Oxaliplatin (25 µM, 48 h) versus vehicle in mouse dorsal root ganglion explants [1-132 of 264]

Dorsal root ganglia from adult wild-type mice were cultured as explants in medium containing horse serum and nerve growth factor. They were exposed for 48 hours to oxaliplatin or to water as vehicle, and whole-explant proteomes were compared. Oxaliplatin is a platinum chemotherapy drug that forms DNA adducts, blocking replication and transcription. It commonly causes painful peripheral neuropathy by damaging sensory neurons.

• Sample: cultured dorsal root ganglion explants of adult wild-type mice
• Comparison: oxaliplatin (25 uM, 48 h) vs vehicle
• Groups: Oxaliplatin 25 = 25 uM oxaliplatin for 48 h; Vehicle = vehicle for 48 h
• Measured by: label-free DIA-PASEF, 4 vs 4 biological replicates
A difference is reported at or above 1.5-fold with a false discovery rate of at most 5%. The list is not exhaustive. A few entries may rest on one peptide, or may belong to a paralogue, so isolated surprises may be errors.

Of 7247 proteins tested, 38 were higher and 226 lower in “Oxaliplatin 25” than in “Vehicle”.

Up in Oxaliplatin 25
gene,factor,replicates agreeing,q
Fos,4.3×,3/3,0.002
Dsp,3.1×,2/2,0.02
Senp2,2.7×,2/2,0.05
Kcnj10,2.6×,4/4,0.0002
Slc47a1,2.5×,2/2,0.05
Slc6a1,2.4×,2/2,0.03
Sesn2,2.3×,3/3,0.006
Tut1,2.2×,3/3,0.02
Rnase4,2×,3/3,0.05
Ube2b,1.9×,3/3,0.02
Iffo1,1.8×,4/4,0.01
Slc6a11,1.8×,4/4,0.009
Heph,1.7×,4/4,0.003
Thbs1,1.7×,4/4,0.007
Papln,1.7×,4/4,0.003
Mtatp8,1.7×,3/3,0.02
Abhd2,1.7×,4/4,0.006
Isg15,1.6×,4/4,0.005
Cbr2,1.6×,3/3,0.03
Gem,1.6×,4/4,0.04
Nts,1.6×,4/4,0.01
Slc27a3,1.5×,4/4,0.01
Fmo1,1.5×,4/4,0.002
Tdrp,1.5×,4/4,0.01
Habp2,1.5×,4/4,0.02
Nefh,1.5×,4/4,0.05
Rap2b,1.5×,4/4,0.007
Astn2,1.5×,4/4,0.02
Cd101,1.5×,4/4,0.01
Gpx3,1.5×,4/4,0.01
Gpr37l1,1.5×,3/3,0.03
Acsbg1,1.5×,4/4,0.004
Plcd4,1.5×,3/3,0.01
Cldn11,1.5×,4/4,0.004
Unc119,1.5×,4/4,0.04
Slc12a2,1.5×,4/4,0.005
Alox5ap,1.5×,2/2,0.04
Slc4a4,1.5×,4/4,0.005

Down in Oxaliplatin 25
gene,factor,replicates agreeing,q
Crlf1,3.7×,4/4,0.0001
Tnc,3.5×,4/4,0.0001
Igfbp7,3.5×,4/4,0.001
Spp1,3.4×,4/4,0.0008
Plat,3.3×,4/4,0.0001
H2ac11,3.2×,2/2,0.02
Eng,3.1×,2/2,0.02
Igfbp3,3×,4/4,0.0001
Arg1,3×,4/4,0.007
Ddx52,2.9×,2/2,0.02
Fbln2,2.8×,4/4,0.001
Col16a1,2.8×,2/2,0.01
Lgals3,2.7×,4/4,0.0002
Gfra1,2.7×,4/4,0.0007
Pxdn,2.6×,4/4,0.0009
Ccnd1,2.6×,3/3,0.01
Utp20,2.5×,4/4,0.004
Mxra8,2.5×,4/4,0.0007
Rrp7a,2.5×,3/3,0.01
Rps19bp1,2.5×,4/4,0.001
Cthrc1,2.5×,4/4,0.005
Vldlr,2.4×,2/2,0.04
Noc2l,2.4×,4/4,0.004
Sema7a,2.4×,4/4,0.0006
Lrrfip1,2.4×,4/4,0.0006
Rsl1d1,2.4×,4/4,0.0002
Bmp1,2.4×,4/4,0.01
P4ha2,2.4×,4/4,0.0007
Ybx3,2.4×,4/4,0.0007
Tenm3,2.4×,4/4,0.001
Gfpt2,2.3×,3/3,0.006
Mybbp1a,2.3×,4/4,0.0002
Loxl2,2.2×,4/4,0.007
Timp1,2.2×,4/4,0.002
Axl,2.2×,4/4,0.005
Nes,2.2×,4/4,0.0008
Hmga1,2.2×,4/4,0.0008
P4ha1,2.2×,4/4,0.0007
Pdcd11,2.2×,4/4,0.004
Papss2,2.2×,3/3,0.02
Trp53i11,2.1×,4/4,0.003
Mmp14,2.1×,4/4,0.001
Plod2,2.1×,4/4,0.002
Ebna1bp2,2.1×,4/4,0.002
Zeb2,2.1×,4/4,0.001
Stard5,2.1×,2/2,0.03
Aatf,2×,4/4,0.01
Ugdh,2×,4/4,0.002
Cdh15,2×,4/4,0.04
Rrp1b,2×,4/4,0.003
Gpc1,2×,4/4,0.0007
Rrs1,2×,4/4,0.0008
Crtap,2×,4/4,0.007
Ngdn,2×,4/4,0.01
Pecam1,2×,4/4,0.001
Pcdhga4,2×,4/4,0.01
Erc2,1.9×,4/4,0.002
Imp3,1.9×,4/4,0.01
Slc16a3,1.9×,4/4,0.002
Plvap,1.9×,4/4,0.005
Sparc,1.9×,4/4,0.0008
Ahr,1.9×,4/4,0.01
Nifk,1.9×,3/3,0.01
Serpinb10,1.9×,4/4,0.007

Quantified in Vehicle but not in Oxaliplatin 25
symbol,replicates detected
Igfbp5,4/4
Mcm3,4/4
Mcm5,4/4
Mphosph10,4/4
Rnaset2a,4/4
Mcm7,4/4
Ltv1,4/4
Thbs2,4/4
Znf281,4/4
Serpinb2,4/4
Star,4/4
Gpihbp1,4/4
Utp14a,4/4
Layn,4/4
Cebpz,4/4
Rbpms,4/4
Il1rn,4/4
Pcdha10,4/4
Clcf1,4/4
Kri1,4/4
Coch,4/4
Prss23,4/4
Hmga2,4/4
Cmss1,4/4
Adgrl4,4/4
Sostdc1,4/4
Nop53,4/4
Mageh1,4/4
Nmes1,4/4
Anln,4/4

The lower side includes DNA replication licensing factors (Mcm3, Mcm5, Mcm7) and nucleolar ribosome-biogenesis proteins (Utp20, Noc2l, Rrp7a, Mphosph10). It also includes fibroblast and extracellular-matrix proteins such as Tnc, Fbln2, Col16a1 and Cthrc1, which fits arrested proliferation of non-neuronal cells. Several plasma proteins (F10, Cpb2, Cpn1, Pon1, Lcat) are higher with the drug; since the medium contains serum, their changes may reflect serum retention rather than tissue biology.